**Protein abundance in human K562 leukemia cells (control cells from a 5-fluorouracil time course) (rows 1–217 of 6954)**

K562 is a human chronic myeloid leukemia cell line carrying the BCR-ABL fusion. These are control cells harvested 30 minutes into a 5-fluorouracil time-course experiment. Whole-cell lysates were measured by label-free data-independent acquisition mass spectrometry to estimate how much of each protein the cells contain.

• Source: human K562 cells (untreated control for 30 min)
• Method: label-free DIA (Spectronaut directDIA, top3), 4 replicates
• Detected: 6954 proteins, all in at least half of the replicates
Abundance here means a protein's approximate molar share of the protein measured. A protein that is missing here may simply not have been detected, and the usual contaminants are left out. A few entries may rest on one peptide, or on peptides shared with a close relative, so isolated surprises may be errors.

Histone H4 (H4C1): 6.2%; Histone H2B type 1-K (H2BC12/H2BC5/H2BC4/…): 2.2%; Elongation factor 1-alpha 1 (EEF1A1): 2.2%; Heat shock protein HSP 90-beta (HSP90AB1): 1.8%; Histone H1.4 (H1-4): 1.6%; Tubulin alpha-1A chain (TUBA1A): 1.3%; Histone H3.2 (H3C15): 1.1%; Histone H2A type 1 (H2AC11/H2AC18/H2AC12/…): 1%; Tubulin beta-4B chain (TUBB4B): 1%; Glyceraldehyde-3-phosphate dehydrogenase (GAPDH): 0.88%; Peptidyl-prolyl cis-trans isomerase A (PPIA): 0.81%; Fructose-bisphosphate aldolase A (ALDOA): 0.77%; L-lactate dehydrogenase B chain (LDHB): 0.72%; Malate dehydrogenase, mitochondrial (MDH2): 0.71%; Actin, cytoplasmic 2 (ACTG1): 0.7%; Alpha-enolase (ENO1): 0.68%; Vimentin (VIM): 0.65%; L-lactate dehydrogenase A chain (LDHA): 0.6%; Endoplasmin (HSP90B1): 0.6%; Heat shock protein 75 kDa, mitochondrial (TRAP1): 0.58%.
Heat shock cognate 71 kDa protein (HSPA8): 0.56%; Heterogeneous nuclear ribonucleoproteins A2/B1 (HNRNPA2B1): 0.5%; Peroxiredoxin-6 (PRDX6): 0.5%; Macrophage migration inhibitory factor (MIF): 0.5%; Heterogeneous nuclear ribonucleoprotein K (HNRNPK): 0.45%; Tubulin beta chain (TUBB): 0.39%; Peroxiredoxin-1 (PRDX1): 0.38%; Heterogeneous nuclear ribonucleoprotein A1 (HNRNPA1): 0.38%; GTP-binding nuclear protein Ran (RAN): 0.37%; Nucleoside diphosphate kinase B (NME2): 0.37%; Stathmin (STMN1): 0.36%; Pyruvate kinase PKM (PKM): 0.36%; Heat shock 70 kDa protein 1A (HSPA1A/HSPA1B): 0.35%; Elongation factor 2 (EEF2): 0.31%; ATP synthase F(1) complex subunit alpha, mitochondrial (ATP5F1A): 0.3%; Small ribosomal subunit protein uS13 (RPS18): 0.3%; T-complex protein 1 subunit theta (CCT8): 0.29%; Chloride intracellular channel protein 1 (CLIC1): 0.28%; Eukaryotic initiation factor 4A-I (EIF4A1): 0.27%; Heat shock protein HSP 90-alpha (HSP90AA1): 0.26%.
Large ribosomal subunit protein uL15 (RPL27A): 0.25%; Protein disulfide-isomerase A6 (PDIA6): 0.25%; Annexin A1 (ANXA1): 0.25%; Nucleophosmin (NPM1): 0.24%; Heterogeneous nuclear ribonucleoprotein D0 (HNRNPD): 0.24%; Heterogeneous nuclear ribonucleoprotein U (HNRNPU): 0.24%; Triosephosphate isomerase (TPI1): 0.24%; Nucleolin (NCL): 0.23%; T-complex protein 1 subunit gamma (CCT3): 0.23%; Radixin (RDX): 0.22%; Small ribosomal subunit protein eS25 (RPS25): 0.22%; Small ribosomal subunit protein uS3 (RPS3): 0.22%; Profilin-1 (PFN1): 0.21%; Tubulin beta-2A chain (TUBB2A): 0.21%; 14-3-3 protein zeta/delta (YWHAZ): 0.21%; Tubulin alpha-4A chain (TUBA4A): 0.21%; Endoplasmic reticulum chaperone BiP (HSPA5): 0.21%; Glutathione S-transferase P (GSTP1): 0.2%; Actin, alpha skeletal muscle (ACTA1): 0.19%; Large ribosomal subunit protein uL13 (RPL13A): 0.19%.
Small ribosomal subunit protein RACK1 (RACK1): 0.19%; Heat shock protein beta-1 (HSPB1): 0.19%; Small ribosomal subunit protein uS4 (RPS9): 0.19%; Small ribosomal subunit protein uS15 (RPS13): 0.18%; Large ribosomal subunit protein uL30 (RPL7): 0.18%; Ubiquitin-ribosomal protein eL40 fusion protein (UBA52): 0.18%; Histone H1.5 (H1-5): 0.18%; Spliceosome RNA helicase DDX39B (DDX39B): 0.18%; Small ribosomal subunit protein uS9 (RPS16): 0.18%; Small ribosomal subunit protein eS4, X isoform (RPS4X): 0.17%; 60 kDa heat shock protein, mitochondrial (HSPD1): 0.17%; Probable ATP-dependent RNA helicase DDX17 (DDX17): 0.17%; Ran-specific GTPase-activating protein (RANBP1): 0.17%; Small ribosomal subunit protein uS2 (RPSA): 0.16%; Actin, aortic smooth muscle (ACTA2): 0.16%; Protein disulfide-isomerase (P4HB): 0.16%; ADP/ATP translocase 2 (SLC25A5): 0.16%; Stress-70 protein, mitochondrial (HSPA9): 0.16%; Prosaposin (PSAP): 0.16%; Creatine kinase B-type (CKB): 0.16%.
Large ribosomal subunit protein eL22 (RPL22): 0.16%; Non-selective voltage-gated ion channel VDAC2 (VDAC2): 0.16%; Prelamin-A/C (LMNA): 0.15%; Elongation factor Tu, mitochondrial (TUFM): 0.15%; Thioredoxin (TXN): 0.15%; Protein SET (SET): 0.15%; Keratin, type II cytoskeletal 8 (KRT8): 0.15%; Small ribosomal subunit protein eS8 (RPS8): 0.15%; Glucose-6-phosphate isomerase (GPI): 0.15%; Moesin (MSN): 0.15%; Prohibitin 1 (PHB1): 0.15%; Large ribosomal subunit protein eL18 (RPL18): 0.15%; Plastin-2 (LCP1): 0.14%; Small ribosomal subunit protein uS8 (RPS15A): 0.14%; Large ribosomal subunit protein uL11 (RPL12): 0.14%; Large ribosomal subunit protein uL29 (RPL35): 0.14%; ATP synthase F(1) complex subunit beta, mitochondrial (ATP5F1B): 0.14%; Small ribosomal subunit protein uS5 (RPS2): 0.14%; Histone H2B type 1-J (H2BC11/H2BC17/H2BC3/…): 0.14%; 10 kDa heat shock protein, mitochondrial (HSPE1): 0.14%.
Calreticulin (CALR): 0.14%; Small ribosomal subunit protein uS10 (RPS20): 0.13%; Heterogeneous nuclear ribonucleoprotein A3 (HNRNPA3): 0.13%; Stress-induced-phosphoprotein 1 (STIP1): 0.13%; Elongation factor 1-gamma (EEF1G): 0.13%; Aspartate aminotransferase, mitochondrial (GOT2): 0.13%; Adenine phosphoribosyltransferase (APRT): 0.13%; Small ribosomal subunit protein eS10 (RPS10): 0.13%; Small ribosomal subunit protein eS12 (RPS12): 0.13%; Ubiquitin-conjugating enzyme E2 L3 (UBE2L3): 0.13%; Phosphoglycerate kinase 1 (PGK1): 0.12%; Histone H1.2 (H1-2): 0.12%; Non-selective voltage-gated ion channel VDAC1 (VDAC1): 0.12%; Polyadenylate-binding protein 1 (PABPC1): 0.12%; T-complex protein 1 subunit alpha (TCP1): 0.12%; Large ribosomal subunit protein eL14 (RPL14): 0.12%; Large ribosomal subunit protein eL27 (RPL27): 0.12%; Large ribosomal subunit protein P2 (RPLP2): 0.12%; Neutral alpha-glucosidase AB (GANAB): 0.12%; Acidic leucine-rich nuclear phosphoprotein 32 family member B (ANP32B): 0.12%.
Adenosylhomocysteinase (AHCY): 0.12%; Large ribosomal subunit protein uL10 (RPLP0): 0.12%; Probable ATP-dependent RNA helicase DDX5 (DDX5): 0.12%; Bifunctional phosphoribosylaminoimidazole carboxylase/phosphoribosylaminoimidazole succinocarboxamide synthetase (PAICS): 0.12%; Ubiquitin-like FUBI-ribosomal protein eS30 fusion protein (FAU): 0.12%; Large ribosomal subunit protein uL5 (RPL11): 0.12%; Peptidyl-prolyl cis-trans isomerase B (PPIB): 0.12%; Eukaryotic translation initiation factor 5A-1 (EIF5A): 0.12%; Tryptophan--tRNA ligase, cytoplasmic (WARS1): 0.12%; T-complex protein 1 subunit zeta (CCT6A): 0.12%; Large ribosomal subunit protein uL4 (RPL4): 0.12%; Lupus La protein (SSB): 0.11%; Transaldolase (TALDO1): 0.11%; Annexin A5 (ANXA5): 0.11%; Small ribosomal subunit protein eS19 (RPS19): 0.11%; Large ribosomal subunit protein eL6 (RPL6): 0.11%; Parkinson disease protein 7 (PARK7): 0.11%; Large ribosomal subunit protein eL13 (RPL13): 0.11%; Poly(rC)-binding protein 2 (PCBP2): 0.11%; Aldehyde dehydrogenase 1A1 (ALDH1A1): 0.11%.
Acidic leucine-rich nuclear phosphoprotein 32 family member A (ANP32A): 0.11%; Clathrin heavy chain 1 (CLTC): 0.11%; Heterogeneous nuclear ribonucleoprotein Q (SYNCRIP): 0.11%; 14-3-3 protein beta/alpha (YWHAB): 0.11%; Peroxiredoxin-2 (PRDX2): 0.11%; 14-3-3 protein theta (YWHAQ): 0.11%; Poly(rC)-binding protein 1 (PCBP1): 0.11%; Nucleoside diphosphate kinase A (NME1): 0.11%; Glutathione S-transferase omega-1 (GSTO1): 0.11%; Transitional endoplasmic reticulum ATPase (VCP): 0.11%; Calnexin (CANX): 0.11%; Flavin reductase (NADPH) (BLVRB): 0.11%; Phosphatidylethanolamine-binding protein 1 (PEBP1): 0.11%; Spectrin alpha chain, non-erythrocytic 1 (SPTAN1): 0.11%; Superoxide dismutase [Cu-Zn] (SOD1): 0.11%; Large ribosomal subunit protein uL1 (RPL10A): 0.11%; Transgelin-2 (TAGLN2): 0.1%; Proliferation-associated protein 2G4 (PA2G4): 0.1%; Heterogeneous nuclear ribonucleoprotein M (HNRNPM): 0.1%; Heterogeneous nuclear ribonucleoproteins C1/C2 (HNRNPC): 0.1%.
Alpha-actinin-1 (ACTN1): 0.1%; T-complex protein 1 subunit delta (CCT4): 0.1%; Small ribosomal subunit protein eS1 (RPS3A): 0.1%; Calcyclin-binding protein (CACYBP): 0.1%; Large ribosomal subunit protein eL15 (RPL15): 0.099%; Protein disulfide-isomerase A3 (PDIA3): 0.098%; Large ribosomal subunit protein eL8 (RPL7A): 0.098%; Gamma-enolase (ENO2): 0.098%; X-ray repair cross-complementing protein 5 (XRCC5): 0.098%; Small ribosomal subunit protein eS6 (RPS6): 0.098%; TATA-binding protein-associated factor 2N (TAF15): 0.097%; RNA-binding motif protein, X chromosome (RBMX): 0.097%; Malate dehydrogenase, cytoplasmic (MDH1): 0.096%; Heat shock 70 kDa protein 6 (HSPA6): 0.096%; Cofilin-1 (CFL1): 0.096%; Prohibitin-2 (PHB2): 0.095%; Small ribosomal subunit protein eS7 (RPS7): 0.095%; Heterogeneous nuclear ribonucleoprotein H (HNRNPH1): 0.094%; Large ribosomal subunit protein uL22 (RPL17): 0.093%; Transketolase (TKT): 0.093%.
Large ribosomal subunit protein eL30 (RPL30): 0.093%; Serine/arginine-rich splicing factor 1 (SRSF1): 0.092%; Trifunctional purine biosynthetic protein adenosine-3 (GART): 0.091%; Far upstream element-binding protein 2 (KHSRP): 0.09%; Large ribosomal subunit protein eL31 (RPL31): 0.09%; Small ribosomal subunit protein eS28 (RPS28): 0.09%; Fascin (FSCN1): 0.089%; Asparagine synthetase [glutamine-hydrolyzing] (ASNS): 0.087%; Polypyrimidine tract-binding protein 1 (PTBP1): 0.086%; Large ribosomal subunit protein eL20 (RPL18A): 0.086%; Small ribosomal subunit protein uS11 (RPS14): 0.085%; Electron transfer flavoprotein subunit beta (ETFB): 0.085%; rRNA 2'-O-methyltransferase fibrillarin (FBL): 0.084%; Prostaglandin E synthase 3 (PTGES3): 0.084%; Small nuclear ribonucleoprotein Sm D3 (SNRPD3): 0.084%; T-complex protein 1 subunit epsilon (CCT5): 0.082%; Crk-like protein (CRKL): 0.082%; Nuclear migration protein nudC (NUDC): 0.082%; Calmodulin-1 (CALM1/CALM2/CALM3): 0.082%; ADP-ribosylation factor 1 (ARF1): 0.081%.
Interleukin enhancer-binding factor 2 (ILF2): 0.08%; Lysosome-associated membrane glycoprotein 2 (LAMP2): 0.08%; Inosine-5'-monophosphate dehydrogenase 2 (IMPDH2): 0.079%; Interleukin enhancer-binding factor 3 (ILF3): 0.079%; Protein disulfide-isomerase A4 (PDIA4): 0.079%; Obg-like ATPase 1 (OLA1): 0.079%; Rab GDP dissociation inhibitor beta (GDI2): 0.079%; Keratin, type I cytoskeletal 19 (KRT19): 0.078%; Annexin A2 (ANXA2): 0.078%; Proteasome subunit alpha type-4 (PSMA4): 0.077%; Endoplasmic reticulum resident protein 44 (ERP44): 0.076%; Lactoylglutathione lyase (GLO1): 0.075%; Glucosidase 2 subunit beta (PRKCSH): 0.074%; Splicing factor, proline- and glutamine-rich (SFPQ): 0.074%; Nuclear autoantigenic sperm protein (NASP): 0.074%; Ras-related protein Rap-1b (RAP1B): 0.073%; Large ribosomal subunit protein uL2 (RPL8): 0.073%.

Histones, translation elongation factors, chaperones such as HSP90 and HSC70, tubulins and glycolytic enzymes (GAPDH, aldolase, enolase, lactate dehydrogenase) make up the most abundant proteins, as expected for a proliferating cultured cell line.